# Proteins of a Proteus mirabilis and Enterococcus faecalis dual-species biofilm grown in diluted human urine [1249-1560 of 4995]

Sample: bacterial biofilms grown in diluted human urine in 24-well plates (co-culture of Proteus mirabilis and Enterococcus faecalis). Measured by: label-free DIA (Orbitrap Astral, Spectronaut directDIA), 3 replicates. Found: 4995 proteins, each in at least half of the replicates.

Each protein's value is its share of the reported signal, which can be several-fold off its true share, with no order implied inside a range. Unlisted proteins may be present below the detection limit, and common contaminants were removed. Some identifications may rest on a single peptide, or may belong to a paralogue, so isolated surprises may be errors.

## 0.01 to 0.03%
gene or accession,protein,organism
aroB,3-dehydroquinate synthase,Proteus mirabilis
aroQ,3-dehydroquinate dehydratase,Proteus mirabilis
atpC,ATP synthase epsilon chain,Proteus mirabilis
atpG,ATP synthase gamma chain,Enterococcus faecalis
atpH,ATP synthase subunit delta,Enterococcus faecalis
dapA,4-hydroxy-tetrahydrodipicolinate synthase,Enterococcus faecalis
ecfA2,Energy-coupling factor transporter ATP-binding protein EcfA2,Enterococcus faecalis
fabZ,3-hydroxyacyl-[acyl-carrier-protein] dehydratase FabZ,Proteus mirabilis
fadR,Fatty acid metabolism regulator protein,Proteus mirabilis
fdhE,Protein FdhE homolog,Proteus mirabilis
fmt,Methionyl-tRNA formyltransferase,Proteus mirabilis
gpsA,Glycerol-3-phosphate dehydrogenase [NAD(P)+],Enterococcus faecalis
hemL,"Glutamate-1-semialdehyde 2,1-aminomutase",Proteus mirabilis
hisF,Imidazole glycerol phosphate synthase subunit HisF,Proteus mirabilis
lacA,Galactose-6-phosphate isomerase subunit LacA,Enterococcus faecalis
minE,Cell division topological specificity factor,Proteus mirabilis
mraY,Phospho-N-acetylmuramoyl-pentapeptide-transferase,Proteus mirabilis
murC,UDP-N-acetylmuramate--L-alanine ligase,Proteus mirabilis
mutS,DNA mismatch repair protein MutS,Proteus mirabilis
nqrD,Na(+)-translocating NADH-quinone reductase subunit D,Proteus mirabilis
nrdR,Transcriptional repressor NrdR,Proteus mirabilis
pdxB,Erythronate-4-phosphate dehydrogenase,Proteus mirabilis
PMI0721,UPF0434 protein PMI0721,Proteus mirabilis
prfB,Peptide chain release factor 2,Proteus mirabilis
pyrE,Orotate phosphoribosyltransferase,Proteus mirabilis
rapA,RNA polymerase-associated protein RapA,Proteus mirabilis
ribA,GTP cyclohydrolase-2,Proteus mirabilis
ribH,"6,7-dimethyl-8-ribityllumazine synthase",Proteus mirabilis
rnb,Exoribonuclease 2,Proteus mirabilis
rnc,Ribonuclease 3,Enterococcus faecalis
rph,Ribonuclease PH,Proteus mirabilis
rplW,Large ribosomal subunit protein uL23,Proteus mirabilis
rpsR,Small ribosomal subunit protein bS18,Enterococcus faecalis
rpsS,Small ribosomal subunit protein uS19,Proteus mirabilis
rpsT,Small ribosomal subunit protein bS20,Proteus mirabilis
rsgA,Small ribosomal subunit biogenesis GTPase RsgA,Proteus mirabilis
smpB,SsrA-binding protein,Proteus mirabilis
tgt,Queuine tRNA-ribosyltransferase,Enterococcus faecalis
tsaD,tRNA N6-adenosine threonylcarbamoyltransferase,Proteus mirabilis
ung,Uracil-DNA glycosylase,Proteus mirabilis
WP_000002950.1,ribonuclease E inhibitor RraB,
WP_000007629.1,preprotein translocase subunit YajC,
WP_000047499.1,ATP-dependent RNA helicase RhlB,
WP_000069368.1,,
WP_000124700.1,elongation factor G,
WP_000147339.1,type VI secretion system ATPase TssH,
WP_000158159.1,YaiI/YqxD family protein,
WP_000208242.1,ATP-dependent protease subunit HslV,
WP_000215151.1,2-amino-4-hydroxy-6-hydroxymethyldihydropteridine diphosphokinase,
WP_000357259.1,UDP-N-acetylglucosamine 1-carboxyvinyltransferase,
WP_000362388.1,deoxyribonuclease V,
WP_000424395.1,50S ribosomal protein L4,
WP_000480245.1,metal-dependent hydrolase,
WP_000506492.1,enoyl-ACP reductase FabI,
WP_000567511.1,adenosine deaminase,
WP_000613955.1,50S ribosomal protein L14,
WP_000621385.1,GGDEF domain-containing protein,
WP_000675178.1,two-component system sensor histidine kinase BaeS,
WP_000804726.1,peptide chain release factor 1,
WP_000816280.1,ribulose-phosphate 3-epimerase,
WP_000829801.1,GntR family transcriptional regulator,
WP_000922440.1,phosphatidate cytidylyltransferase,
WP_000947159.1,magnesium/cobalt transporter CorA,
WP_000983716.1,iron/manganese ABC transporter ATP-binding protein SitB,
WP_000999817.1,sugar kinase,
WP_001030339.1,endonuclease III,
WP_001239363.1,P fimbrial minor subunit PapH,
WP_001281253.1,DNA topoisomerase (ATP-hydrolyzing) subunit A,
WP_001282578.1,transcriptional regulator NanR,
WP_001293148.1,pseudouridine-5'-phosphate glycosidase,
WP_001297973.1,DNA damage-inducible protein D,
WP_001528868.1,porin OmpA,
WP_002354715.1,CtsR family transcriptional regulator,
WP_002354751.1,FAD:protein FMN transferase,
WP_002354884.1,pitrilysin family protein,
WP_002355183.1,6-phospho-beta-glucosidase,
WP_002355532.1,tRNA (guanosine(46)-N7)-methyltransferase TrmB,
WP_002355559.1,1-phosphofructokinase,
WP_002355574.1,23S rRNA (uracil(1939)-C(5))-methyltransferase RlmD,
WP_002355617.1,amino acid ABC transporter substrate-binding protein/permease,
WP_002355662.1,multidrug ABC transporter ATP-binding protein/permease ErfC,
WP_002355667.1,class I SAM-dependent methyltransferase,
WP_002355922.1,GNAT family N-acetyltransferase,
WP_002355976.1,AAA family ATPase,
WP_002356258.1,S1 domain-containing RNA-binding protein,
WP_002356269.1,cell wall glycolipid biosynthesis glucosyltransferase BgsA,
WP_002356279.1,enoyl-[acyl-carrier-protein] reductase FabK,
WP_002356373.1,16S rRNA (cytidine(1402)-2'-O)-methyltransferase,
WP_002356448.1,5-bromo-4-chloroindolyl phosphate hydrolysis family protein,
WP_002356477.1,transcriptional regulator SpxA,
WP_002356542.1,heavy metal translocating P-type ATPase,
WP_002356611.1,selenium-dependent molybdenum cofactor biosynthesis protein YqeB,
WP_002356716.1,MBL fold metallo-hydrolase,
WP_002356893.1,"dTDP-4-dehydrorhamnose 3,5-epimerase",
WP_002356901.1,ABC transporter ATP-binding protein,
WP_002356934.1,CdaR family protein,
WP_002356974.1,cytochrome ubiquinol oxidase subunit I,
WP_002357302.1,phosphate ABC transporter ATP-binding protein PstB,
WP_002357306.1,PspC domain-containing protein,
WP_002357418.1,orotate phosphoribosyltransferase,
WP_002357560.1,Fur family transcriptional regulator,
WP_002357588.1,thioesterase,
WP_002357733.1,tRNA (adenine(22)-N(1))-methyltransferase TrmK,
WP_002357772.1,alpha-glucosidase,
WP_002357806.1,DUF2969 domain-containing protein,
WP_002357950.1,DegV family protein,
WP_002357953.1,TIGR01457 family HAD-type hydrolase,
WP_002357968.1,transcription termination factor Rho,
WP_002357981.1,PTS sugar transporter subunit IIB,
WP_002357986.1,DnaD domain protein,
WP_002358033.1,phenylalanine--tRNA ligase subunit beta,
WP_002358891.1,cell division protein SepF,
WP_002359399.1,penicillin-binding protein 2,
WP_002359608.1,BglG family transcription antiterminator LicT,
WP_002360154.1,permease-like cell division protein FtsX,
WP_002361063.1,DinB family glutathione transferase,
WP_002361280.1,excinuclease ABC subunit UvrA,
WP_002362157.1,nucleoside 2-deoxyribosyltransferase,
WP_002363168.1,hemolysin family protein,
WP_002363429.1,YceD family protein,
WP_002364465.1,methionine ABC transporter ATP-binding protein,
WP_002365358.1,oligopeptide ABC transporter permease Opp2C,
WP_002365359.1,oligopeptide ABC transporter ATP-binding protein Opp2D,
WP_002365367.1,serine/threonine protein kinase IreK,
WP_002365397.1,NAD(P)-dependent oxidoreductase,
WP_002366632.1,endonuclease MutS2,
WP_002366662.1,cation-translocating P-type ATPase,
WP_002369145.1,metal ABC transporter permease,
WP_002375063.1,glycoside hydrolase family 1 protein,
WP_002381323.1,multidrug efflux MFS transporter,
WP_002381331.1,replicative DNA helicase,
WP_002381745.1,DUF3013 family protein,
WP_002382010.1,Nramp family divalent metal transporter,
WP_002382748.1,MurR/RpiR family transcriptional regulator,
WP_002385276.1,ABC transporter ATP-binding protein,
WP_002385757.1,2-dehydropantoate 2-reductase,
WP_002386158.1,autolysin,
WP_002386630.1,Sapep family Mn(2+)-dependent dipeptidase,
WP_002389274.1,hypothetical protein,
WP_002390266.1,citrate lyase holo-[acyl-carrier protein] synthase,
WP_002394374.1,,
WP_002394905.1,,
WP_002403785.1,bifunctional methylenetetrahydrofolate dehydrogenase/methenyltetrahydrofolate cyclohydrolase,
WP_002413548.1,,
WP_002413572.1,,
WP_002413579.1,,
WP_002413630.1,,
WP_002413645.1,,
WP_002413696.1,Fe-S cluster assembly protein SufD,
WP_002413743.1,,
WP_002413797.1,,
WP_002413814.1,,
WP_002413820.1,,
WP_002413970.1,,
WP_002413971.1,,
WP_002414013.1,,
WP_002414101.1,,
WP_002414139.1,multidrug efflux ABC transporter subunit EfrA,
WP_002414347.1,,
WP_004242524.1,helix-turn-helix transcriptional regulator,
WP_004242567.1,DUF1480 family protein,
WP_004242568.1,MlaD family protein,
WP_004242583.1,fructosamine kinase family protein,
WP_004242773.1,RidA family protein,
WP_004242775.1,tRNA (adenosine(37)-N6)-threonylcarbamoyltransferase complex dimerization subunit type 1 TsaB,
WP_004242992.1,DUF1283 family protein,
WP_004243093.1,transcriptional regulator TyrR,
WP_004243144.1,cyclopropane fatty acyl phospholipid synthase,
WP_004243145.1,riboflavin synthase,
WP_004243188.1,siderophore-interacting protein,
WP_004243201.1,hypothetical protein,
WP_004243216.1,betaine-aldehyde dehydrogenase,
WP_004243251.1,UTP--glucose-1-phosphate uridylyltransferase GalU,
WP_004243260.1,NAD(P)H nitroreductase,
WP_004243437.1,polyphosphate kinase 1,
WP_004243656.1,YgdI/YgdR family lipoprotein,
WP_004243693.1,NADH-quinone oxidoreductase subunit NuoE,
WP_004243732.1,cell division protein DedD,
WP_004243747.1,hypothetical protein,
WP_004243781.1,helix-turn-helix transcriptional regulator,
WP_004243818.1,tetratricopeptide repeat protein,
WP_004244003.1,hypothetical protein,
WP_004244182.1,linear amide C-N hydrolase,
WP_004244263.1,SPFH domain-containing protein,
WP_004244320.1,Dyp-type peroxidase,
WP_004244441.1,nicotinamide riboside transporter PnuC,
WP_004244677.1,membrane integrity-associated transporter subunit PqiC,
WP_004244825.1,YggS family pyridoxal phosphate-dependent enzyme,
WP_004244835.1,tRNA (guanosine(46)-N7)-methyltransferase TrmB,
WP_004245024.1,cupredoxin domain-containing protein,
WP_004245037.1,ABC transporter ATP-binding protein,
WP_004245072.1,efflux RND transporter permease subunit,
WP_004245208.1,bifunctional riboflavin kinase/FAD synthetase,
WP_004245248.1,YqjK-like family protein,
WP_004245293.1,BolA family iron metabolism protein IbaG,
WP_004245322.1,metalloprotease TldD,
WP_004245342.1,DNA-binding transcriptional regulator Fis,
WP_004245528.1,helix-turn-helix domain-containing protein,
WP_004245603.1,TerD family protein,
WP_004245665.1,,
WP_004245668.1,phosphoserine phosphatase,
WP_004245722.1,anaerobic C4-dicarboxylate transporter,
WP_004245814.1,gluconate transporter,
WP_004245815.1,gluconokinase,
WP_004245888.1,spermidine/putrescine ABC transporter permease PotC,
WP_004245896.1,replicative DNA helicase,
WP_004246031.1,PhoH family protein,
WP_004246043.1,amino acid ABC transporter ATP-binding protein,
WP_004246049.1,ribosome silencing factor,
WP_004246069.1,methylated-DNA--[protein]-cysteine S-methyltransferase,
WP_004246202.1,anaerobic ribonucleoside-triphosphate reductase,
WP_004246240.1,preprotein translocase subunit SecG,
WP_004246309.1,archaetidylserine decarboxylase,
WP_004246398.1,glycine betaine/L-proline transporter ProP,
WP_004246659.1,inorganic phosphate transporter PitA,
WP_004246710.1,ATP-binding cassette domain-containing protein,
WP_004246795.1,CsgG/HfaB family protein,
WP_004246875.1,phosphoribulokinase,
WP_004247076.1,23S rRNA pseudouridine(955/2504/2580) synthase RluC,
WP_004247101.1,NAD(P)/FAD-dependent oxidoreductase,
WP_004247549.1,tol-pal system-associated acyl-CoA thioesterase,
WP_004247552.1,cell division protein CpoB,
WP_004247592.1,outer membrane assembly protein AsmA,
WP_004247593.1,anaerobic C4-dicarboxylate transporter DcuC,
WP_004247652.1,type VI secretion system contractile sheath large subunit,
WP_004247653.1,type VI secretion system contractile sheath small subunit,
WP_004247972.1,lipoprotein,
WP_004248213.1,ABC transporter ATP-binding protein,
WP_004248437.1,Fe-S cluster assembly transcriptional regulator IscR,
WP_004248647.1,Cys-tRNA(Pro)/Cys-tRNA(Cys) deacylase YbaK,
WP_004248702.1,hypothetical protein,
WP_004248867.1,electron transport protein HydN,
WP_004248989.1,hydrogenase 2 large subunit,
WP_004249014.1,cold-shock protein,
WP_004249106.1,ribosome biogenesis GTP-binding protein YihA/YsxC,
WP_004249153.1,hypothetical protein,
WP_004249223.1,SGNH/GDSL hydrolase family protein,
WP_004249271.1,molecular chaperone,
WP_004249296.1,multifunctional transcriptional regulator/nicotinamide-nucleotide adenylyltransferase/ribosylnicotinamide kinase NadR,
WP_004249303.1,nucleotidyl transferase AbiEii/AbiGii toxin family protein,
WP_004249472.1,DUF1190 family protein,
WP_004249623.1,LysM-like peptidoglycan-binding domain-containing protein,
WP_004249903.1,envelope stress sensor histidine kinase CpxA,
WP_004250688.1,TIGR01777 family oxidoreductase,
WP_004251191.1,amidohydrolase,
WP_004252125.1,C4-dicarboxylate transporter DcuC,
WP_004252560.1,protein deglycase YajL,
WP_004253037.1,N-acetylmuramoyl-L-alanine amidase,
WP_012367447.1,,
WP_012367467.1,bifunctional diaminohydroxyphosphoribosylaminopyrimidine deaminase/5-amino-6-(5-phosphoribosylamino)uracil reductase RibD,
WP_012367558.1,pyrroline-5-carboxylate reductase,
WP_012367579.1,GntR family transcriptional regulator,
WP_012367583.1,,
WP_012367634.1,hypothetical protein,
WP_012367640.1,,
WP_012367679.1,,
WP_012367690.1,,
WP_012367766.1,,
WP_012367816.1,SDR family oxidoreductase,
WP_012367836.1,lipid IV(A) 4-amino-4-deoxy-L-arabinosyltransferase,
WP_012367838.1,,
WP_012367888.1,2-hydroxyacid dehydrogenase,
WP_012367952.1,,
WP_012367964.1,,
WP_012368006.1,murein tripeptide/oligopeptide ABC transporter ATP binding protein OppF,
WP_012368022.1,,
WP_012368031.1,ChaN family lipoprotein,
WP_012368042.1,,
WP_012368066.1,dihydroorotase,
WP_012368114.1,,
WP_012368134.1,,
WP_012368149.1,colicin transporter,
WP_012368177.1,,
WP_012368235.1,,
WP_012368269.1,,
WP_012368271.1,multifunctional acyl-CoA thioesterase I/protease I/lysophospholipase L1,
WP_012368302.1,,
WP_012368413.1,,
WP_012368489.1,tRNA dihydrouridine(20/20a) synthase DusA,
WP_012368493.1,lysine-sensitive aspartokinase 3,
WP_012368495.1,,
WP_012368513.1,ABC transporter ATP-binding protein,
WP_012368596.1,shikimate kinase AroK,
WP_012368667.1,,
WP_012368792.1,acetyl-CoA C-acyltransferase FadA,
WP_012368815.1,,
WP_012368819.1,,
WP_012368820.1,,
WP_012368836.1,lipid asymmetry maintenance protein MlaB,
WP_012368858.1,murein transglycosylase,
WP_012368894.1,type II toxin-antitoxin system Phd/YefM family antitoxin,
WP_014525041.1,,
WP_016265889.1,DUF1481 domain-containing protein,
WP_020803325.1,replication initiation protein,
WP_033591694.1,,
WP_036896103.1,YciN family protein,
WP_041161637.1,,
WP_041707111.1,,
WP_086935843.1,,
WP_170827684.1,NADH-quinone oxidoreductase subunit NuoG,
WP_260646280.1,16S rRNA (guanine(966)-N(2))-methyltransferase RsmD,
yidC,Membrane protein insertase YidC,Enterococcus faecalis

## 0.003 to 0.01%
gene or accession,description
proB,Glutamate 5-kinase
tgt,Queuine tRNA-ribosyltransferase
WP_002357155.1,ribosome biogenesis GTP-binding protein YihA/YsxC
WP_002377304.1,peptide-methionine (S)-S-oxide reductase MsrA
WP_004242576.1,OprD family outer membrane porin
WP_004244575.1,pyruvate formate lyase 1-activating protein
WP_004244589.1,lipid A ABC transporter ATP-binding protein/permease MsbA
WP_012367692.1,histidinol dehydrogenase
WP_012368329.1,TIGR04211 family SH3 domain-containing protein
WP_012368392.1,DNA methyltransferase